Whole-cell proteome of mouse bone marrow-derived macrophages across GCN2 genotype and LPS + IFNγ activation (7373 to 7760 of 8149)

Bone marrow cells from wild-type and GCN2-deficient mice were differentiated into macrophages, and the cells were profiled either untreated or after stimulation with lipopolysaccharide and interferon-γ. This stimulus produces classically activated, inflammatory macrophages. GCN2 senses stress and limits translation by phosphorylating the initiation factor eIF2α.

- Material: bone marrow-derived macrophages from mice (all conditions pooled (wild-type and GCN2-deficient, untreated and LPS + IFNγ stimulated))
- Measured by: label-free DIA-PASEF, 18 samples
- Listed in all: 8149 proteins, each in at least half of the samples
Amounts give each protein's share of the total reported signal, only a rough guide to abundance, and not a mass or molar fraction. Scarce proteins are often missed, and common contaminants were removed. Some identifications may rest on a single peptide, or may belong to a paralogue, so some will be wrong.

Mppe1 (Metallophosphoesterase 1): 3.8 ppm; Mrpl33 (Large ribosomal subunit protein bL33m): 3.8 ppm; Sirpb1c (Signal-regulatory protein beta 1C): 3.8 ppm; Tinf2 (TERF1-interacting nuclear factor 2): 3.8 ppm; Map3k6 (Mitogen-activated protein kinase kinase kinase 6): 3.8 ppm; Mterf4 (Transcription termination factor 4, mitochondrial): 3.8 ppm; Entpd5 (Ectonucleoside triphosphate diphosphohydrolase 5): 3.8 ppm; Zfp740 (Zinc finger protein 740): 3.8 ppm; Tor2a (Torsin-2A): 3.8 ppm; Trim30d (Tripartite motif-containing 30D): 3.8 ppm; Ell (RNA polymerase II elongation factor ELL): 3.8 ppm; Zbtb7b (Zinc finger and BTB domain-containing protein 7B): 3.8 ppm; Aktip (AKT-interacting protein): 3.8 ppm; Tmem147 (BOS complex subunit TMEM147): 3.8 ppm; Pcgf5 (Polycomb group RING finger protein 5): 3.8 ppm; Glrx2 (Glutaredoxin-2, mitochondrial): 3.8 ppm; Tmem181a (Transmembrane protein 181A): 3.8 ppm; Ncs1 (Neuronal calcium sensor 1): 3.8 ppm; Orc2 (Origin recognition complex subunit 2): 3.7 ppm; Rad18 (E3 ubiquitin-protein ligase RAD18): 3.7 ppm; Wrn (Bifunctional 3'-5' exonuclease/ATP-dependent helicase WRN): 3.7 ppm; Sec22a (Vesicle-trafficking protein SEC22a): 3.7 ppm; Dnaaf2 (Protein kintoun): 3.7 ppm; Klhl22 (Kelch-like protein 22): 3.7 ppm; Brwd3 (Bromodomain and WD repeat-containing protein 3): 3.7 ppm; Igfbp3 (Insulin-like growth factor-binding protein 3): 3.7 ppm; Poc1a (POC1 centriolar protein homolog A): 3.7 ppm; Kdm2b (Lysine-specific demethylase 2B): 3.7 ppm; Fmnl2 (Formin-like protein 2): 3.7 ppm; Secisbp2 (Selenocysteine insertion sequence-binding protein 2): 3.7 ppm.
Tmem161b (Transmembrane protein 161B): 3.7 ppm; Cytl1 (Cytokine-like 1): 3.7 ppm; Epc1 (Enhancer of polycomb homolog 1): 3.7 ppm; Rbbp8 (DNA endonuclease RBBP8): 3.7 ppm; Zbtb33 (Transcriptional regulator Kaiso): 3.7 ppm; Ms4a7 (Membrane-spanning 4-domains, subfamily A, member 7): 3.7 ppm; Serpina3i (Serine (or cysteine) peptidase inhibitor, clade A, member 3I): 3.7 ppm; Fbxo33 (F-box only protein 33): 3.7 ppm; Cdk10 (Cyclin-dependent kinase 10): 3.7 ppm; Tent5a (Terminal nucleotidyltransferase 5A): 3.7 ppm; Pdcd7 (Programmed cell death protein 7): 3.7 ppm; Mical3 ([F-actin]-monooxygenase MICAL3): 3.7 ppm; Errfi1 (ERBB receptor feedback inhibitor 1): 3.7 ppm; MNCb-2990 (Uncharacterized protein C14orf119 homolog): 3.7 ppm; Haus4 (HAUS augmin-like complex subunit 4): 3.7 ppm; Mtf2 (Metal-response element-binding transcription factor 2): 3.7 ppm; Shc3 (SHC-transforming protein 3): 3.7 ppm; Lrif1 (Ligand-dependent nuclear receptor-interacting factor 1): 3.6 ppm; Apba1 (Amyloid-beta A4 precursor protein-binding family A member 1): 3.6 ppm; Alg14 (UDP-N-acetylglucosamine transferase subunit ALG14): 3.6 ppm; Cmss1 (Protein CMSS1): 3.6 ppm; Gpr89 (Golgi pH regulator): 3.6 ppm; Slc10a7 (Sodium/bile acid cotransporter 7): 3.6 ppm; Nin (Ninein): 3.6 ppm; Mtfr2 (Mitochondrial fission regulator 2): 3.6 ppm; Mbtd1 (MBT domain-containing protein 1): 3.6 ppm; Fbxo11 (F-box only protein 11): 3.6 ppm; Cpeb3 (Cytoplasmic polyadenylation element-binding protein 3): 3.6 ppm; Tmem201 (Transmembrane protein 201): 3.6 ppm; Apc (Adenomatous polyposis coli protein): 3.6 ppm.
Cnot6 (CCR4-NOT transcription complex subunit 6): 3.6 ppm; Epm2aip1 (EPM2A-interacting protein 1): 3.6 ppm; Gas2l1 (GAS2-like protein 1): 3.6 ppm; Gbp1 (Guanylate-binding protein 1): 3.6 ppm; Accs (1-aminocyclopropane-1-carboxylate synthase-like protein 1): 3.6 ppm; Zfp729b (Zinc finger protein 729b): 3.6 ppm; Bmal1 (Basic helix-loop-helix ARNT-like protein 1): 3.6 ppm; Kmt5b (Histone-lysine N-methyltransferase KMT5B): 3.6 ppm; Spire1 (Protein spire homolog 1): 3.6 ppm; Orc5 (Origin recognition complex subunit 5): 3.6 ppm; Nsmce1 (Non-structural maintenance of chromosomes element 1 homolog): 3.6 ppm; Gas2l3 (GAS2-like protein 3): 3.6 ppm; Mms22l (Protein MMS22-like): 3.6 ppm; Zdhhc3 (Palmitoyltransferase ZDHHC3): 3.6 ppm; Zhx1 (Zinc fingers and homeoboxes protein 1): 3.6 ppm; Usp33 (Ubiquitin carboxyl-terminal hydrolase 33): 3.6 ppm; Efnb1 (Ephrin-B1): 3.6 ppm; Wipi1 (WD repeat domain phosphoinositide-interacting protein 1): 3.6 ppm; Mgat4a (Alpha-1,3-mannosyl-glycoprotein 4-beta-N-acetylglucosaminyltransferase A): 3.5 ppm; Rpp14 (Ribonuclease P protein subunit p14): 3.5 ppm; Crtc3 (CREB-regulated transcription coactivator 3): 3.5 ppm; Zhx3 (Zinc fingers and homeoboxes protein 3): 3.5 ppm; Ankrd10 (Ankyrin repeat domain-containing protein 10): 3.5 ppm; Med11 (Mediator of RNA polymerase II transcription subunit 11): 3.5 ppm; Pcbp3 (Poly(rC)-binding protein 3): 3.5 ppm; B3galt4 (Beta-1,3-galactosyltransferase 4): 3.5 ppm; Rpap2 (Putative RNA polymerase II subunit B1 CTD phosphatase Rpap2): 3.5 ppm; Vegfa (Vascular endothelial growth factor A, long form): 3.5 ppm; Clcn6 (H(+)/Cl(-) exchange transporter 6): 3.5 ppm; Prorp (Mitochondrial ribonuclease P catalytic subunit): 3.5 ppm.
Mospd3 (Motile sperm domain-containing protein 3): 3.5 ppm; Spred1 (Sprouty-related, EVH1 domain-containing protein 1): 3.5 ppm; Hmgn2 (Non-histone chromosomal protein HMG-17): 3.5 ppm; Chad (Chondroadherin): 3.5 ppm; Zdhhc7 (Palmitoyltransferase ZDHHC7): 3.5 ppm; Nrros (Transforming growth factor beta activator LRRC33): 3.5 ppm; Cd33 (Myeloid cell surface antigen CD33): 3.5 ppm; Shisa5 (Protein shisa-5): 3.5 ppm; Prdm2 (PR domain-containing 2, with ZNF domain): 3.5 ppm; Zfp825 (Zinc finger protein 825): 3.5 ppm; Ankrd16 (Ankyrin repeat domain-containing protein 16): 3.5 ppm; Ksr1 (Kinase suppressor of Ras 1): 3.5 ppm; Znf24 (Zinc finger protein 24): 3.5 ppm; Il6st (Interleukin-6 receptor subunit beta): 3.5 ppm; Ing2 (Inhibitor of growth protein 2): 3.5 ppm; Rnpc3 (RNA-binding region-containing protein 3): 3.5 ppm; Mlx (Max-like protein X): 3.5 ppm; Dhrs9 (Dehydrogenase/reductase SDR family member 9): 3.5 ppm; BC004004 (Bombesin receptor-activated protein C6orf89 homolog): 3.5 ppm; Disc1 (Disrupted in schizophrenia 1 homolog): 3.5 ppm; Cebpzos (Protein CEBPZOS): 3.5 ppm; Klf4 (Krueppel-like factor 4): 3.5 ppm; Plscr4 (Phospholipid scramblase 4): 3.5 ppm; Elac1 (Zinc phosphodiesterase ELAC protein 1): 3.5 ppm; Bag4 (BAG family molecular chaperone regulator 4): 3.5 ppm; Xylt1 (Xylosyltransferase 1): 3.5 ppm; Casd1 (N-acetylneuraminate (7)9-O-acetyltransferase): 3.5 ppm; Smim11 (Small integral membrane protein 11): 3.5 ppm; Hmgxb4 (HMG box domain-containing 4): 3.4 ppm; Mllt6 (Myeloid/lymphoid or mixed-lineage leukemia): 3.4 ppm.
Ldb1 (LIM domain-binding protein 1): 3.4 ppm; Slc29a3 (Equilibrative nucleoside transporter 3): 3.4 ppm; Bcl9 (B-cell CLL/lymphoma 9 protein): 3.4 ppm; Fars2 (Phenylalanine--tRNA ligase, mitochondrial): 3.4 ppm; Crocc (Rootletin): 3.4 ppm; Zbtb20 (Zinc finger and BTB domain-containing protein 20): 3.4 ppm; Slc49a3 (Solute carrier family 49 member A3): 3.4 ppm; Rab3ip (Rab-3A-interacting protein): 3.4 ppm; Plekhg3 (Pleckstrin homology domain-containing family G member 3): 3.4 ppm; Pde4dip (Myomegalin): 3.4 ppm; Gstt1 (Glutathione S-transferase theta-1): 3.4 ppm; Inpp5a (Inositol polyphosphate-5-phosphatase A): 3.4 ppm; Hace1 (E3 ubiquitin-protein ligase HACE1): 3.4 ppm; Znf335 (Zinc finger protein 335): 3.4 ppm; Ccnyl1 (Cyclin-Y-like protein 1): 3.4 ppm; Mob3c (MOB kinase activator 3C): 3.4 ppm; Setd6 (N-lysine methyltransferase SETD6): 3.4 ppm; Ern1 (Serine/threonine-protein kinase/endoribonuclease IRE1): 3.4 ppm; Herc2 (E3 ubiquitin-protein ligase HERC2): 3.4 ppm; Lipf (Gastric triacylglycerol lipase): 3.4 ppm; Ankrd33b (Ankyrin repeat domain-containing protein 33B): 3.4 ppm; Pomgnt2 (Protein O-linked-mannose beta-1,4-N-acetylglucosaminyltransferase 2): 3.4 ppm; Kansl2 (KAT8 regulatory NSL complex subunit 2): 3.4 ppm; Rnf115 (E3 ubiquitin-protein ligase RNF115): 3.4 ppm; Fzd1 (Frizzled-1): 3.4 ppm; Fam76a (Protein FAM76A): 3.4 ppm; Klf6 (Krueppel-like factor 6): 3.4 ppm; Fra10ac1 (Protein FRA10AC1 homolog): 3.4 ppm; Sirt3 (NAD-dependent protein deacetylase sirtuin-3): 3.4 ppm; Q9CWB7 (Glutaredoxin-like protein C5orf63 homolog): 3.4 ppm.
Rab20 (Ras-related protein Rab-20): 3.4 ppm; Gpt2 (Alanine aminotransferase 2): 3.4 ppm; Tstd2 (Thiosulfate sulfurtransferase/rhodanese-like domain-containing protein 2): 3.4 ppm; Dpp4 (Dipeptidyl peptidase 4): 3.3 ppm; Ift27 (Intraflagellar transport protein 27 homolog): 3.3 ppm; Dnajb9 (DnaJ homolog subfamily B member 9): 3.3 ppm; Mmadhc (Cobalamin trafficking protein CblD): 3.3 ppm; Dnlz (DNL-type zinc finger protein): 3.3 ppm; Gtf2h4 (General transcription factor IIH subunit 4): 3.3 ppm; Dab2ip (Disabled homolog 2-interacting protein): 3.3 ppm; Nudt22 (Uridine diphosphate glucose pyrophosphatase NUDT22): 3.3 ppm; Mlh1 (DNA mismatch repair protein Mlh1): 3.3 ppm; Stx18 (Syntaxin-18): 3.3 ppm; Gna15 (Guanine nucleotide-binding protein subunit alpha-15): 3.3 ppm; Tgfbr2 (TGF-beta receptor type-2): 3.3 ppm; Cep78 (Centrosomal protein of 78 kDa): 3.3 ppm; Dagla (Diacylglycerol lipase-alpha): 3.3 ppm; Ms4a6d (Membrane-spanning 4-domains subfamily A member 6D): 3.3 ppm; Kcnk6 (Potassium channel subfamily K member 6): 3.3 ppm; Pop7 (Ribonuclease P protein subunit p20): 3.3 ppm; Colec12 (Collectin-12): 3.3 ppm; Atp8b4 (Phospholipid-transporting ATPase): 3.3 ppm; Yeats2 (YEATS domain-containing protein 2): 3.3 ppm; Gpam (Glycerol-3-phosphate acyltransferase 1, mitochondrial): 3.3 ppm; Dmac2 (Distal membrane-arm assembly complex protein 2): 3.2 ppm; Asb8 (Ankyrin repeat and SOCS box protein 8): 3.2 ppm; Gemin6 (Gem-associated protein 6): 3.2 ppm; Phf1 (PHD finger protein 1): 3.2 ppm; Nfkbib (NF-kappa-B inhibitor beta): 3.2 ppm; Znhit2 (Zinc finger HIT domain-containing protein 2): 3.2 ppm.
Mcrs1 (Microspherule protein 1): 3.2 ppm; Mrpl51 (Large ribosomal subunit protein mL51): 3.2 ppm; Kansl3 (KAT8 regulatory NSL complex subunit 3): 3.2 ppm; Tnrc6c (Trinucleotide repeat-containing gene 6C protein): 3.2 ppm; Mtr (Methionine synthase): 3.2 ppm; Col6a2 (Collagen alpha-2(VI) chain): 3.2 ppm; Hpd (4-hydroxyphenylpyruvate dioxygenase): 3.2 ppm; Focad (Focadhesin): 3.2 ppm; Banp (Protein BANP): 3.2 ppm; Sort1 (Sortilin): 3.2 ppm; Tm2d2 (TM2 domain-containing protein 2): 3.2 ppm; Kmt2a (Histone-lysine N-methyltransferase 2A): 3.2 ppm; Lpar6 (Lysophosphatidic acid receptor 6): 3.2 ppm; Slc25a15 (Mitochondrial ornithine transporter 1): 3.2 ppm; Trub1 (Pseudouridylate synthase TRUB1): 3.2 ppm; Xpa (DNA repair protein complementing XP-A cells homolog): 3.2 ppm; 2700062C07Rik (UPF0711 protein C18orf21 homolog): 3.2 ppm; Mmp25 (Matrix metalloproteinase-25): 3.2 ppm; Q810N5 (Uncharacterized protein C12orf60 homolog): 3.2 ppm; Chd3 (DNA helicase): 3.1 ppm; Rnaseh1 (Ribonuclease H1): 3.1 ppm; Ammecr1l (AMMECR1-like protein): 3.1 ppm; Atad5 (ATPase family AAA domain-containing protein 5): 3.1 ppm; Fam118a (Protein FAM118A): 3.1 ppm; Fsaf1 (40S small subunit processome assembly factor 1): 3.1 ppm; Arhgef18 (Rho guanine nucleotide exchange factor 18): 3.1 ppm; Zc3h8 (Zinc finger CCCH domain-containing protein 8): 3.1 ppm; Trim2 (Tripartite motif-containing protein 2): 3.1 ppm; Ppp1r16a (Protein phosphatase 1 regulatory subunit 16A): 3.1 ppm; Tceanc2 (Transcription elongation factor A N-terminal and central domain-containing protein 2): 3.1 ppm.
Mapk1ip1l (MAPK-interacting and spindle-stabilizing protein-like): 3.1 ppm; Itpkc (Inositol-trisphosphate 3-kinase C): 3.1 ppm; Snx33 (Sorting nexin-33): 3.1 ppm; Gpat3 (Glycerol-3-phosphate acyltransferase 3): 3.1 ppm; Ctdsp2 (Carboxy-terminal domain RNA polymerase II polypeptide A small phosphatase 2): 3.1 ppm; Cenpu (Centromere protein U): 3.1 ppm; Zscan21 (Zinc finger and SCAN domain-containing protein 21): 3.1 ppm; Znf652 (Zinc finger protein 652): 3.1 ppm; Nsun5 (28S rRNA (cytosine-C(5))-methyltransferase): 3.1 ppm; Hmgcr (3-hydroxy-3-methylglutaryl-coenzyme A reductase): 3.1 ppm; Txndc16 (Thioredoxin domain-containing protein 16): 3.1 ppm; Adprm (Manganese-dependent ADP-ribose/CDP-alcohol diphosphatase): 3.1 ppm; H2-Q10 (H-2 class I histocompatibility antigen, Q10 alpha chain): 3.1 ppm; Mpp2 (MAGUK p55 subfamily member 2): 3.1 ppm; Asnsd1 (Asparagine synthetase domain-containing protein 1): 3.1 ppm; Il13ra1 (Interleukin-13 receptor subunit alpha-1): 3.1 ppm; Rwdd2b (RWD domain-containing protein 2B): 3.1 ppm; Apex2 (DNA-(apurinic or apyrimidinic site) endonuclease 2): 3.1 ppm; Pole2 (DNA polymerase epsilon subunit 2): 3.1 ppm; Nuf2 (Kinetochore protein Nuf2): 3.1 ppm; Lsr (Lipolysis-stimulated lipoprotein receptor): 3.1 ppm; Prkce (Protein kinase C epsilon type): 3 ppm; Q3TTL0 (Uncharacterized protein C3orf38 homolog): 3 ppm; R3hcc1 (R3H and coiled-coil domain-containing protein 1): 3 ppm; Ccdc174 (Coiled-coil domain-containing protein 174): 3 ppm; Ninj1 (Ninjurin-1): 3 ppm; Palm (Paralemmin-1): 3 ppm; Znf346 (Zinc finger protein 346): 3 ppm; Ppp1r3d (Protein phosphatase 1, regulatory subunit 3D): 3 ppm; Hmmr (Hyaluronan mediated motility receptor): 3 ppm.
Lto1 (Protein LTO1 homolog): 3 ppm; Gen1 (Flap endonuclease GEN homolog 1): 3 ppm; Shfl (Shiftless antiviral inhibitor of ribosomal frameshifting protein homolog): 3 ppm; Pick1 (PRKCA-binding protein): 3 ppm; Serpinb1b (Leukocyte elastase inhibitor B): 3 ppm; Xrcc5 (X-ray repair cross-complementing protein 5): 3 ppm; Cnot11 (CCR4-NOT transcription complex subunit 11): 3 ppm; Znf276 (Zinc finger protein 276): 3 ppm; Tut1 (Speckle targeted PIP5K1A-regulated poly(A) polymerase): 3 ppm; Ctnnbip1 (Beta-catenin-interacting protein 1): 3 ppm; Slc2a3 (Solute carrier family 2, facilitated glucose transporter member 3): 3 ppm; Gprc5c (G-protein coupled receptor family C group 5 member C): 3 ppm; Tppp3 (Tubulin polymerization-promoting protein family member 3): 3 ppm; Kif20b (Kinesin-like protein KIF20B): 3 ppm; Bloc1s6 (Biogenesis of lysosome-related organelles complex 1 subunit 6): 3 ppm; Kat5 (Histone acetyltransferase KAT5): 3 ppm; Rgs12 (Regulator of G-protein signaling 12): 3 ppm; Cenpn (Centromere protein N): 3 ppm; Ctnna2 (Catenin alpha-2): 2.9 ppm; Fam120c (Constitutive coactivator of PPAR-gamma-like protein 2): 2.9 ppm; Tmem259 (Membralin): 2.9 ppm; Spats2 (Spermatogenesis-associated serine-rich protein 2): 2.9 ppm; Mbnl3 (Muscleblind-like protein 3): 2.9 ppm; Ccnb1 (G2/mitotic-specific cyclin-B1): 2.9 ppm; Tcn2 (Transcobalamin-2): 2.9 ppm; Pkd2 (Polycystin-2): 2.9 ppm; Pisd (Phosphatidylserine decarboxylase proenzyme, mitochondrial): 2.9 ppm; Dtx3 (Probable E3 ubiquitin-protein ligase DTX3): 2.9 ppm; Mrm3 (rRNA methyltransferase 3, mitochondrial): 2.9 ppm; Rbm12b1 (RNA-binding protein 12B-A): 2.9 ppm.
Slc35c2 (Solute carrier family 35 member C2): 2.9 ppm; P33monox (Putative monooxygenase p33MONOX): 2.9 ppm; Mthfd2l (Bifunctional methylenetetrahydrofolate dehydrogenase/cyclohydrolase 2, mitochondrial): 2.9 ppm; Smn1 (Survival motor neuron protein): 2.9 ppm; Gpx3 (Glutathione peroxidase 3): 2.9 ppm; Rdh12 (Retinol dehydrogenase 12): 2.9 ppm; Zc3h12a (Endoribonuclease ZC3H12A): 2.9 ppm; Clk2 (Dual specificity protein kinase CLK2): 2.9 ppm; Tmem62 (Transmembrane protein 62): 2.9 ppm; Lipt1 (Lipoyl amidotransferase LIPT1, mitochondrial): 2.9 ppm; Wdr90 (WD repeat-containing protein 90): 2.9 ppm; Bmi1 (Polycomb complex protein BMI-1): 2.8 ppm; Rnf6 (E3 ubiquitin-protein ligase RNF6): 2.8 ppm; Xirp1 (Xin actin-binding repeat-containing protein 1): 2.8 ppm; Tnks (Poly [ADP-ribose] polymerase tankyrase-1): 2.8 ppm; Cenpp (Centromere protein P): 2.8 ppm; Gm6377 (Predicted gene 6377): 2.8 ppm; St7 (Suppressor of tumorigenicity 7 protein): 2.8 ppm; Rtl8b (CAAX box 1 homolog A (Human)): 2.8 ppm; Llgl2 (LLGL scribble cell polarity complex component 2): 2.8 ppm; Katnbl1 (KATNB1-like protein 1): 2.8 ppm; Zmat2 (Zinc finger matrin-type protein 2): 2.8 ppm; Rcbtb1 (RCC1 and BTB domain-containing protein 1): 2.8 ppm; Abcb1a (ATP-dependent translocase ABCB1): 2.8 ppm; Ccdc85b (Coiled-coil domain-containing protein 85B): 2.8 ppm; Foxj3 (Forkhead box protein J3): 2.8 ppm; Rpusd1 (RNA pseudouridylate synthase domain-containing protein 1): 2.8 ppm; Mid1 (E3 ubiquitin-protein ligase Midline-1): 2.8 ppm; Cep63 (Centrosomal protein of 63 kDa): 2.8 ppm; Adgrl2 (Adhesion G protein-coupled receptor L2): 2.8 ppm.
Fbh1 (F-box DNA helicase 1): 2.8 ppm; Tdp2 (Tyrosyl-DNA phosphodiesterase 2): 2.8 ppm; Olfr993 (Olfactory receptor): 2.8 ppm; Lysmd1 (LysM and putative peptidoglycan-binding domain-containing protein 1): 2.8 ppm; Ifit3b (Interferon-induced protein with tetratricopeptide repeats 3B): 2.8 ppm; Scoc (Short coiled-coil protein): 2.8 ppm; Kdelr2 (ER lumen protein-retaining receptor 2): 2.8 ppm; Fbxo21 (F-box only protein 21): 2.8 ppm; Lmbrd1 (Lysosomal cobalamin transport escort protein LMBD1): 2.8 ppm; Psg25 (Pregnancy-specific glycoprotein 25): 2.7 ppm; Ifnar1 (Interferon alpha/beta receptor 1): 2.7 ppm; Ms4a6b (Membrane-spanning 4-domains subfamily A member 6B): 2.7 ppm; Timp2 (Metalloproteinase inhibitor 2): 2.7 ppm; Fbn2 (Fibrillin-2): 2.7 ppm; Arhgap35 (Rho GTPase-activating protein 35): 2.7 ppm; Nol8 (Nucleolar protein 8): 2.7 ppm; Pex2 (Peroxisome biogenesis factor 2): 2.7 ppm; Klhl20 (Kelch-like protein 20): 2.7 ppm; Abca2 (ATP-binding cassette sub-family A member 2): 2.7 ppm; Jup (Junction plakoglobin): 2.7 ppm; Dot1l (Histone-lysine N-methyltransferase, H3 lysine-79 specific): 2.7 ppm; Slc22a4 (Solute carrier family 22 member 4): 2.7 ppm; Pstk (L-seryl-tRNA(Sec) kinase): 2.7 ppm; Sh3rf1 (E3 ubiquitin-protein ligase SH3RF1): 2.7 ppm; Trdmt1 (tRNA (cytosine(38)-C(5))-methyltransferase): 2.7 ppm; Zrsr2 (U2 small nuclear ribonucleoprotein auxiliary factor 35 kDa subunit-related protein 2): 2.7 ppm; Cd244 (Natural killer cell receptor 2B4): 2.7 ppm; Rwdd2a (RWD domain-containing protein 2A): 2.7 ppm; Dcaf12 (DDB1- and CUL4-associated factor 12): 2.7 ppm; Col9a1 (Collagen alpha-1(IX) chain): 2.7 ppm.
Dennd5b (DENN domain-containing protein 5B): 2.7 ppm; Ppp1r14b (Protein phosphatase 1 regulatory subunit 14B): 2.7 ppm; Atrip (ATR-interacting protein): 2.7 ppm; Diaph3 (Protein diaphanous homolog 3): 2.7 ppm; Narf (Nuclear prelamin A recognition factor): 2.7 ppm; Thnsl1 (Threonine synthase-like 1): 2.6 ppm; D3Ertd751e (UPF0462 protein C4orf33 homolog): 2.6 ppm; Ckm (Creatine kinase M-type): 2.6 ppm; Ccnd1 (G1/S-specific cyclin-D1): 2.6 ppm; Marco (Macrophage receptor MARCO): 2.6 ppm; Cir1 (Corepressor interacting with RBPJ 1): 2.6 ppm; Gtse1 (G2 and S phase-expressed protein 1): 2.6 ppm; Usp28 (Ubiquitin carboxyl-terminal hydrolase 28): 2.6 ppm; Setx (Probable helicase senataxin): 2.6 ppm; Ssh2 (Protein phosphatase Slingshot homolog 2): 2.6 ppm; Srp54c (Signal recognition particle 54 kDa protein): 2.6 ppm; Dhx40 (Probable ATP-dependent RNA helicase DHX40): 2.6 ppm; Polg (DNA polymerase subunit gamma-1): 2.6 ppm; Tifab (TRAF-interacting protein with FHA domain-containing protein B): 2.6 ppm; Fanca (Fanconi anemia group A protein homolog): 2.6 ppm; Szt2 (KICSTOR complex protein SZT2): 2.6 ppm; Oplah (5-oxoprolinase): 2.6 ppm; Sphk1 (Sphingosine kinase 1): 2.6 ppm; Tmcc1 (Transmembrane and coiled-coil domains protein 1): 2.6 ppm; Tmco4 (Transmembrane and coiled-coil domain-containing protein 4): 2.6 ppm; Rpain (RPA-interacting protein): 2.6 ppm; Cytip (Cytohesin-interacting protein): 2.6 ppm; Pms2 (Mismatch repair endonuclease PMS2): 2.6 ppm; Klhdc2 (Kelch domain-containing protein 2): 2.6 ppm; Wdr24 (GATOR2 complex protein WDR24): 2.6 ppm.
Snupn (Snurportin-1): 2.6 ppm; Mpnd (MPN domain-containing protein): 2.6 ppm; Lnx2 (Ligand of Numb protein X 2): 2.6 ppm; Zmat5 (Zinc finger matrin-type protein 5): 2.6 ppm; Ttc14 (Tetratricopeptide repeat protein 14): 2.5 ppm; Chchd5 (Coiled-coil-helix-coiled-coil-helix domain-containing protein 5): 2.5 ppm; Bcl6 (B-cell lymphoma 6 protein homolog): 2.5 ppm; Acd (Adrenocortical dysplasia protein): 2.5 ppm; Wdr53 (WD repeat-containing protein 53): 2.5 ppm; Iftap (Intraflagellar transport-associated protein): 2.5 ppm; Pms1 (PMS1 homolog 1, mismatch repair system component): 2.5 ppm; Ercc6 (DNA excision repair protein ERCC-6): 2.5 ppm; Patz1 (POZ (BTB) and AT hook-containing zinc finger 1): 2.5 ppm; Evi5l (Ecotropic viral integration site 5-like): 2.5 ppm; Cox11 (Cytochrome c oxidase assembly protein COX11, mitochondrial): 2.5 ppm; Galnt10 (Polypeptide N-acetylgalactosaminyltransferase 10): 2.5 ppm; Serpinb2 (Plasminogen activator inhibitor 2, macrophage): 2.5 ppm; Timm17a (Mitochondrial import inner membrane translocase subunit Tim17-A): 2.5 ppm; Prepl (Prolyl endopeptidase-like): 2.5 ppm; Pecr (Peroxisomal trans-2-enoyl-CoA reductase): 2.5 ppm; Klhl11 (Kelch-like protein 11): 2.5 ppm; Fam219a (Protein FAM219A): 2.5 ppm; Tmem273 (Transmembrane protein 273): 2.5 ppm; Tktl2 (Transketolase-like protein 2): 2.5 ppm; Ugt1a6b (UDP-glucuronosyltransferase): 2.5 ppm; Prr11 (Proline-rich protein 11): 2.5 ppm; Whamm (WASP homolog-associated protein with actin, membranes and microtubules): 2.5 ppm; Sorbs3 (Vinexin): 2.5 ppm.